**Cer 16:1;O2/22:0**

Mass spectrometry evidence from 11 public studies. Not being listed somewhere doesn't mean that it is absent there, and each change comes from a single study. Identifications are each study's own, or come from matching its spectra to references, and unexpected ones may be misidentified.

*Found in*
blood plasma (Homo sapiens)	3 studies
blood plasma (Mus musculus)	3 studies
skeletal muscle (Danio rerio)	1 study
A375 cells (Homo sapiens)	1 study
aortic valve (Homo sapiens)	1 study
feces (Homo sapiens)	1 study
heart (Mus musculus)	1 study

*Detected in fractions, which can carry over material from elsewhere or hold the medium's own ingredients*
kidney cortex, mitochondria (Rattus norvegicus)	1 study

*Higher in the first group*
fibrotic vs mildly diseased section, in tricuspid aortic valve tissue from female patients with fibro-calcific aortic valve disease: 3.5× (n=6)
calcific vs mildly diseased section, in tricuspid aortic valve tissue from female patients with fibro-calcific aortic valve disease: 4.4× (n=6)
calcific vs mildly diseased section, in tricuspid aortic valve tissue from male patients with fibro-calcific aortic valve disease: 2.5× (n=8)
calcific vs mildly diseased section, in bicuspid aortic valve tissue from female patients with fibro-calcific aortic valve disease: 5.1× (n=4)
calcific vs mildly diseased section, in bicuspid aortic valve tissue from male patients with fibro-calcific aortic valve disease: 2.6× (n=4)